# Human cerebrospinal fluid spiked with 0.001% whole blood versus unspiked fluid

Cerebrospinal fluid from four individuals was spiked with a trace amount of whole blood (0.001%) and compared with the same fluid without added blood. The experiment tests how sensitively mass spectrometry picks up the blood contamination that can arise during lumbar puncture.

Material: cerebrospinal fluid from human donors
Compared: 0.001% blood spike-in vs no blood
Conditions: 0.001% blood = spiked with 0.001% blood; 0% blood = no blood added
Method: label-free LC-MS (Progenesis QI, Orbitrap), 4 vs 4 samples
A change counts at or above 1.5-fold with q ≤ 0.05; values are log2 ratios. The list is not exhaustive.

Of 436 proteins compared, 2 were higher and none lower in “0.001% blood” than in “0% blood”.

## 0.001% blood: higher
PRDX2 Peroxiredoxin-2: +0.8
CA1 Carbonic anhydrase 1: +0.7

Peroxiredoxin-2 and carbonic anhydrase 1 rise detectably, both abundant cytosolic proteins of red blood cells, and the increases are modest.